**Sus scrofa SEPTIN2, Septin-2**

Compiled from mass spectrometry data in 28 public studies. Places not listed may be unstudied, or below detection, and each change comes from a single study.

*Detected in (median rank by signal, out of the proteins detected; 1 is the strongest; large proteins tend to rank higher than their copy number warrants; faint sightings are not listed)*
IPEC-J2 cells; rank 150 of 2000 (1 study)
airway leukocytes; rank 190 of 2400 (1 study)
artery; rank 190 of 2100 (1 study)
IPEC-J2 cells (Sus scrofa with Salmonella enterica); rank 190 of 2100 (1 study)
pancreatic ductal organoids; rank 410 of 8300 (1 study)
caudate nucleus; rank 340 of 5100 (1 study)
endometrium; rank 370 of 5100 (1 study)
lung lower lobe; rank 320 of 3200 (1 study)
lung upper lobe; rank 330 of 2900 (1 study)
lung; rank 410 of 4200 (2 studies, 210 to 600)
cerebral cortex; rank 430 of 4600 (1 study)
breast; rank 320 of 2200 (1 study)
longissimus dorsi muscle; rank 510 of 5100 (1 study)
lung; rank 510 of 4600 (1 study)
jejunum (Sus scrofa domesticus with Porcine epidemic diarrhea virus); rank 310 of 1300 (1 study)
jejunum; rank 330 of 1300 (1 study)
pancreas; rank 740 of 6500 (2 studies, 420 to 1100)
anterior pituitary cells; rank 770 of 6400 (1 study)
pituitary gland; rank 880 of 6400 (1 study)
distal colon; rank 630 of 3200 (1 study)
stomach pylorus; rank 710 of 3000 (1 study)
stomach fundus; rank 660 of 2400 (1 study)
jejunum; rank 820 of 3500 (1 study)
liver; rank 900 of 3700 (2 studies, 880 to 910)
proximal colon; rank 870 of 3500 (1 study)
glomerulus; rank 620 of 1400 (1 study)
heart; rank 880 of 2400 (1 study)
heart left ventricle; rank 890 of 2400 (2 studies, 740 to 1000)
granulosa cells; rank 1100 of 3100 (1 study)
skeletal muscle; rank 1100 of 3000 (1 study)
kidney; rank 1200 of 3300 (1 study)
cecum; rank 1300 of 3500 (1 study)
oocytes; rank 1000 of 1700 (1 study)
ileum; rank 1900 of 3300 (1 study)
duodenum; rank 2400 of 3500 (1 study)

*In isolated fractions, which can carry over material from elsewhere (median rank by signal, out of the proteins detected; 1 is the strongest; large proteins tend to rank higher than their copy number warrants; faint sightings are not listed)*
small intestine, decellularized extracellular matrix; rank 76 of 730 (1 study)
stomach, decellularized extracellular matrix; rank 88 of 660 (1 study)
artery, decellularized extracellular matrix; rank 250 of 2400 (1 study)
heart, extracellular matrix; rank 120 of 530 (1 study)

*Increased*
Duchenne muscular dystrophy model (DMD exon 52 deletion) vs wild type — skeletal muscle (tibialis cranialis) of 3.5-month-old pigs — 1.7× (n=3)

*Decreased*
6 months vs 0 months old, large-body Lijiang pigs — longissimus dorsi muscle of large-body Lijiang pigs — 2.8× (n=3)
6 months vs 0 months old, small-body Lijiang pigs — longissimus dorsi muscle of small-body Lijiang pigs — 2.2× (n=3)